**Metabolites in untreated human acute myeloid leukemia cell lines (negative-ion LC-MS)**

Eight cytogenetically distinct human acute myeloid leukemia cell lines were cultured for 24 hours without drug, washed and pelleted. Their extracts were analysed by reversed-phase liquid chromatography with mass spectrometry in negative ion mode. This untreated state is the reference for a study of cytarabine, a nucleoside analog used to treat AML.

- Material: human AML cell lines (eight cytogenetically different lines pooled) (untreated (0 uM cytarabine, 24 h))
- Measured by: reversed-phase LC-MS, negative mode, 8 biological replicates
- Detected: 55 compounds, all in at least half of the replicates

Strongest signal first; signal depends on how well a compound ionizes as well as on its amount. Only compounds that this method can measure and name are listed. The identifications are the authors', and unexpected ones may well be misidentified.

Rank	Name
1	Glyceraldehyde or Lactic acid
2	N-Acetylneuraminic acid
3	AMP
4	Pyroglutamic acid
5	GMP
6	UMP
7	Arachidonic acid
8	Citric acid
9	Docosahexaenoic acid
10	4-Methyl-2-oxopentanoic acid
11	Uridine
12	Aspartic acid
13	Hypoxanthine
14	ADP
15	Malic acid
16	Inosine
17	Succinic acid
18	N-Acetylaspartic acid
19	Histidine
20	Glutamine
21	Hexose phosphate
22	CMP
23	Phosphocholine
24	Serine
25	Arginine
26	Tyrosine
27	Cytidine
28	Guanosine
29	Threonine or Homoserine
30	Adenine
31	Ribose 5-phosphate
32	Taurine
33	Glyceraldehyde
34	Methionine
35	Asparagine
36	UDP
37	Hexose
38	Guanine
39	Linoleic acid
40	Urocanic acid
41	Disaccharide
42	N-Acetylserine
43	3-Methyl-2-oxovaleric acid
44	Creatine
45	Citramalic acid
46	Gluconic acid or Gulonolactone
47	2-Oxoglutaric acid
48	Isocitric acid
49	Uracil
50	2',3'-Cyclic AMP
51	Glucosamine 6-phosphate
52	Adenosine
53	Pentose
54	3'-CMP
55	Dihydroxyacetone phosphate

The leading feature is assigned to lactate or glyceraldehyde, which this method does not separate; lactate fits the glycolytic metabolism of leukemia cells. The nucleoside monophosphates AMP, GMP and UMP rank high. So do the polyunsaturated fatty acids arachidonic acid and docosahexaenoic acid, and the TCA cycle intermediates citrate, malate and succinate.